## SNX18 (Sorting nexin-18) in Homo sapiens [Q96RF0] (entries 1 to 200 of 601)

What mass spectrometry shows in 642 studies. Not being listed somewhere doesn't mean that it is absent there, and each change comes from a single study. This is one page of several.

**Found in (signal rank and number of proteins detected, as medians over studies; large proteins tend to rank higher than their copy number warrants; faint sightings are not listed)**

- bone marrow-derived mesenchymal stromal cells: #110 of 650 (1 study)
- cultured adipocytes: #450 of 6000 (1 study)
- TIG-3 cells: #800 of 6700 (1 study)
- Ewing sarcoma cells: #850 of 7300 (1 study)
- OPM-2 cells: #940 of 8100 (1 study)
- chronic lymphocytic leukemia cells: #650 of 3800 (3 studies, 440 to 1300)
- carotid atherosclerotic plaque: #620 of 3000 (2 studies, 600 to 640)
- synovial fibroblasts: #880 of 6000 (1 study)
- infrarenal aorta: #590 of 2300 (1 study)
- high-grade glioma: #870 of 4600 (1 study)
- thoracic aorta: #1100 of 6800 (1 study)
- hepatic stellate cells: #1100 of 6400 (1 study)
- MRC-5 cells (Homo sapiens with Simian adenovirus Y25 with Severe acute respiratory syndrome coronavirus 2): #1100 of 5900 (1 study)
- femoral artery: #890 of 3600 (1 study)
- SaOS-2 cells: #1100 of 5400 (2 studies, 1100 to 1200)
- arterial media: #410 of 670 (1 study)
- HFFF2 cells: #1300 of 6700 (1 study)
- SK-MEL-28 cells: #1700 of 11000 (1 study)
- bronchoalveolar lavage fluid: #1100 of 4600 (1 study)
- dental pulp stem cells: #1100 of 4400 (1 study)
- SK-N-BE(2) cells: #1300 of 5600 (1 study)
- aortic valve: #1000 of 3800 (1 study)
- SK-N-BE(2) cells (Homo sapiens with Human alphaherpesvirus 3): #1300 of 5600 (1 study)
- B cells: #910 of 2900 (3 studies, 860 to 1800)
- iPSC-derived astrocytes (Homo sapiens with JC polyomavirus): #1500 of 7600 (1 study)
- coronary artery smooth muscle cells: #1100 of 3600 (2 studies, 970 to 1200)
- cardiac fibroblasts: #1100 of 3900 (1 study)
- carotid artery: #840 of 2200 (1 study)
- dermal fibroblasts: #1400 of 5700 (9 studies, middle half 1100 to 1700)
- glioma stem cells: #1700 of 8500 (2 studies, 1200 to 2300)
- HFF-1 cells (Homo sapiens with Monkeypox virus): #1100 of 3000 (1 study)
- melanoma: #1600 of 7300 (3 studies, 1300 to 2600)
- BT-549 cells: #1600 of 7000 (3 studies, 1600 to 3400)
- HFFF-TERT fibroblasts (Homo sapiens with human cytomegalovirus): #1500 of 5800 (1 study)
- bone marrow mesenchymal stromal cells: #1400 of 4800 (2 studies, 980 to 1700)
- NB4 cells: #1200 of 3800 (1 study)
- intestinal epithelial cell monolayers: #1500 of 5500 (1 study)
- subcutaneous adipose tissue: #1300 of 3900 (3 studies, 1200 to 1700)
- LP-1 cells: #1800 of 8100 (1 study)
- A673 cells: #1600 of 5900 (2 studies, 1300 to 1800)
- brown adipocytes: #1100 of 3100 (1 study)
- placental villi (Homo sapiens with Zika virus): #1200 of 3200 (1 study)
- midbrain organoids: #1700 of 6300 (1 study)
- iPSC-derived microglia: #1500 of 4800 (4 studies, 1100 to 1700)
- osteoblasts: #1800 of 7100 (1 study)
- SNU-387 cells: #1700 of 6300 (2 studies, 1400 to 2100)
- LGG275 astrocytoma cells: #1600 of 5300 (1 study)
- Ewing sarcoma xenograft tumors (Homo sapiens with Mus musculus): #1600 of 5600 (1 study)
- ACH-3P cells: #1100 of 2600 (1 study)
- Merkel cell carcinoma xenograft tumor (Homo sapiens with Mus musculus): #2300 of 11000 (1 study)
- microglia: #1900 of 7200 (1 study)
- brain: #1600 of 5100 (3 studies, 1300 to 2100)
- valve interstitial cells: #2000 of 7600 (1 study)
- KGN cells: #1400 of 4100 (3 studies, 1100 to 2200)
- exocrine pancreas parenchyma: #1100 of 2500 (1 study)
- cardiac organoids: #1700 of 5200 (2 studies, 1500 to 1800)
- ovary: #1400 of 3600 (2 studies, 1300 to 1500)
- cancer-associated fibroblasts: #1900 of 6700 (2 studies, 1500 to 2300)
- bile: #1000 of 2000 (2 studies, 740 to 1400)
- osteosarcoma cells: #2000 of 7100 (1 study)
- peripheral blood mononuclear cells: #1800 of 5900 (5 studies, 670 to 2300)
- adrenal gland: #2000 of 6900 (2 studies, 1900 to 2100)
- SNU-423 cells: #1900 of 6600 (1 study)
- cholangiocytes: #2100 of 7500 (1 study)
- Tig120 fibroblasts: #1400 of 3500 (1 study)
- AMO-1 cells: #1500 of 3900 (2 studies, 1300 to 1700)
- MRC-5 cells: #1700 of 4700 (2 studies, 930 to 2500)
- CD8+ T cell clones: #1300 of 2800 (1 study)
- intestine: #1300 of 2600 (1 study)
- HFF-1 cells (Homo sapiens with Human betaherpesvirus 5): #1800 of 5100 (1 study)
- KMS-34 cells: #1700 of 4700 (1 study)
- trophoblast stem cells: #1800 of 5200 (2 studies, 1200 to 2500)
- HFF-1 cells: #1700 of 4700 (4 studies, 1200 to 2800)
- neutrophils: #1400 of 2900 (5 studies, 1100 to 1900)
- iPSC-derived macrophages: #1700 of 4500 (4 studies, 810 to 2500)
- vertebra bone marrow: #1900 of 5400 (1 study)
- jejunal enteroids: #2100 of 6700 (1 study)
- IMR-90 cells: #2200 of 7500 (1 study)
- iPSC-derived neurons: #2100 of 6900 (5 studies, 1800 to 3500)
- glioblastoma cells: #2100 of 6800 (4 studies, 1100 to 3100)
- thyroid gland: #1700 of 4100 (2 studies, 1600 to 1800)
- blood neutrophils: #1700 of 4000 (7 studies, 1300 to 2600)
- skull bone marrow: #1700 of 4300 (1 study)
- enteroids: #2100 of 6300 (1 study)
- left ventricle: #2200 of 6700 (2 studies, 1900 to 2500)
- white matter: #1600 of 3600 (3 studies, 1400 to 1900)
- astrocytes: #1800 of 4800 (2 studies, 1700 to 2000)
- myocardium: #2100 of 6000 (1 study)
- fibroblasts (Homo sapiens with human cytomegalovirus): #2200 of 6600 (1 study)
- LM2 cells: #2300 of 7400 (1 study)
- ocular surface: #1100 of 1600 (1 study)
- BJ-5ta cells: #2200 of 6400 (1 study)
- Hep3B2.1-7 cells: #2200 of 6600 (1 study)
- visceral adipose tissue: #1300 of 2400 (2 studies)
- PSN1 cells: #2600 of 8900 (1 study)
- HFFF-TERT fibroblasts (Homo sapiens with Human betaherpesvirus 5): #2300 of 7000 (2 studies, 1800 to 2800)
- colorectal tumor: #2800 of 10000 (1 study)
- monocyte-derived macrophages: #2100 of 5700 (7 studies, 1000 to 3200)
- HFFF-TERT fibroblasts: #2300 of 6900 (2 studies)
- skin fibroblasts: #1800 of 4100 (9 studies, middle half 1200 to 2000)
- tonsil: #2000 of 5000 (1 study)
- fibroblasts (Homo sapiens with Murine respirovirus): #2400 of 7300 (1 study)
- astrocytes (Homo sapiens with Severe acute respiratory syndrome coronavirus 2): #2100 of 5600 (1 study)
- olfactory neuroepithelial cells: #1500 of 2900 (1 study)
- bronchial epithelial cells (Homo sapiens with Severe acute respiratory syndrome-related coronavirus): #2100 of 5400 (1 study)
- naive B cells: #1600 of 3300 (2 studies, 1000 to 2200)
- kidney tubules: #2000 of 5000 (1 study)
- astrocytes (Homo sapiens with Human immunodeficiency virus 1 with Severe acute respiratory syndrome coronavirus 2): #2100 of 5600 (1 study)
- NCH82 cells: #1400 of 2600 (1 study)
- pancreatic stroma: #1300 of 2000 (1 study)
- gingival fibroblasts (Homo sapiens with Human alphaherpesvirus 1): #2000 of 5200 (1 study)
- nasal mucosa: #1800 of 4000 (1 study)
- UPMD2 cells: #1600 of 3200 (1 study)
- intermediate monocytes: #1800 of 4100 (1 study)
- liver sinusoidal endothelial cells: #2400 of 6800 (1 study)
- HFFF-TERT fibroblasts (Homo sapiens with Vaccinia virus): #2400 of 6900 (2 studies, 2300 to 2500)
- oral squamous cell carcinoma: #2000 of 4600 (1 study)
- epidermis of skin equivalent: #1800 of 3700 (1 study)
- U251 cells: #2200 of 5400 (3 studies, 1800 to 2500)
- bronchial epithelial cells: #2200 of 5500 (1 study)
- pancreatic tumor: #2700 of 8200 (2 studies, 2400 to 2900)
- bronchial epithelial cells (Homo sapiens with Severe acute respiratory syndrome coronavirus 2): #2200 of 5400 (1 study)
- iPSC-derived astrocytes: #2500 of 6900 (3 studies, 1500 to 3600)
- lung: #2300 of 5800 (5 studies, 1800 to 3100)
- breast tumor: #2100 of 4900 (3 studies, 1800 to 2500)
- meninges: #1700 of 3100 (1 study)
- fibroblasts: #2500 of 6800 (5 studies, 2200 to 3400)
- macrophages: #1800 of 3600 (2 studies, 1500 to 2100)
- meibomian gland carcinoma cells: #1800 of 3800 (1 study)
- monocytes: #1600 of 2900 (4 studies, 740 to 1900)
- WI-38 cells: #1500 of 2500 (1 study)
- sputum: #1500 of 2600 (1 study)
- iPSC-derived cardiomyocytes: #2400 of 6300 (4 studies, 1700 to 3700)
- lentoid bodies: #2800 of 8700 (1 study)
- tear fluid: #1700 of 3100 (3 studies, 1700 to 2100)
- ABC-1 cells: #1800 of 3300 (1 study)
- JJN-3 cells: #2800 of 8400 (1 study)
- mesangial cells: #2500 of 6800 (1 study)
- kidney endothelial cells: #2800 of 8500 (1 study)
- 3D bone model: #1800 of 3300 (1 study)
- temporal artery: #2000 of 4200 (1 study)
- urothelial cells (Homo sapiens with BK polyomavirus): #2700 of 7500 (1 study)
- iPSC-derived endothelial cells: #2500 of 6700 (1 study)
- mitral valve: #1700 of 3000 (1 study)
- lung endothelial cells: #2900 of 8500 (1 study)
- exocrine pancreas: #2400 of 5800 (2 studies, 2300 to 2400)
- breast: #2500 of 6600 (2 studies, 2200 to 2800)
- GSC456 glioblastoma stem cells: #2600 of 7000 (1 study)
- occipital artery: #2000 of 4200 (1 study)
- bone marrow mesenchymal stem cells: #2300 of 5500 (2 studies, 2000 to 2600)
- brain endothelial cells: #2900 of 8500 (1 study)
- NCI-H929 cells: #2900 of 8500 (1 study)
- low-density neutrophils: #1800 of 3200 (1 study)
- Flp-In T-REx 293 cells: #2900 of 8300 (1 study)
- colon: #2400 of 5800 (2 studies, 2100 to 2700)
- articular chondrocytes: #2700 of 7200 (1 study)
- BeWo b30 cells: #2000 of 4000 (1 study)
- K029A cells: #2600 of 6600 (1 study)
- iPSC-derived myoblasts: #2400 of 5700 (1 study)
- melanoma tumor: #1700 of 2700 (1 study)
- liver spheroids: #2500 of 5900 (1 study)
- kidney tubular epithelial cells: #3100 of 9200 (1 study)
- MKL-1 cells (Homo sapiens with Merkel cell polyomavirus): #2000 of 3900 (1 study)
- circulating osteoprogenitor cells: #1700 of 2900 (1 study)
- urothelial cells: #2800 of 7500 (1 study)
- pelvis: #2400 of 5400 (1 study)
- placental villi: #1900 of 3200 (1 study)
- pelvis bone marrow: #2400 of 5500 (1 study)
- monocytes (Homo sapiens with Zika virus): #1700 of 2800 (1 study)
- pancreas: #2600 of 6200 (3 studies, 2600 to 3200)
- substantia nigra: #2400 of 5000 (2 studies, 1800 to 2900)
- endometrium: #2100 of 4000 (1 study)
- skin: #2300 of 4700 (5 studies, 1400 to 2700)
- aortic endothelial cells: #2600 of 6100 (2 studies, 2200 to 3100)
- kidney: #2200 of 4500 (3 studies, 1900 to 3700)
- cytotrophoblast progenitor cells: #1800 of 2900 (1 study)
- foreskin fibroblasts: #1800 of 3000 (3 studies, 1100 to 3500)
- vertebra: #2500 of 5700 (1 study)
- pancreatic islets: #2400 of 5200 (2 studies, 2200 to 2700)
- skeletal muscle myotubes: #2000 of 3400 (2 studies)
- cardiac endothelial cells: #3100 of 8400 (1 study)
- WaGa cells (Homo sapiens with Merkel cell polyomavirus): #2200 of 4000 (1 study)
- Hs 578T cells: #2600 of 5600 (2 studies, 2300 to 2900)
- medulloblastoma tumor: #3100 of 8300 (1 study)
- low-grade serous ovarian carcinoma cell lines: #2600 of 5500 (1 study)
- SUM159PT cells: #2700 of 6000 (4 studies, 2400 to 4800)
- SCC13 cells: #2300 of 4400 (1 study)
- KYSE-270 cells: #3200 of 8300 (1 study)
- pancreatic neuroendocrine neoplasm: #2900 of 7000 (1 study)
- bone marrow plasma cells: #2500 of 4900 (2 studies, 2400 to 2600)
- small airway: #1800 of 2600 (1 study)
- glioblastoma stem cells: #2000 of 3400 (1 study)
- skeletal muscle: #2500 of 5100 (1 study)
- H441 cells: #3100 of 7700 (2 studies, 2600 to 3600)
- blood outgrowth endothelial cells: #3200 of 8300 (1 study)
- cardiac microtissue: #2000 of 3300 (1 study)
- T cells: #2600 of 5300 (2 studies, 2200 to 2900)
- lung tumor: #2900 of 6600 (3 studies, 2200 to 3300)
- CD8+ CAR-T cells: #2800 of 6400 (1 study)
- naive pluripotent stem cells: #2300 of 4300 (1 study)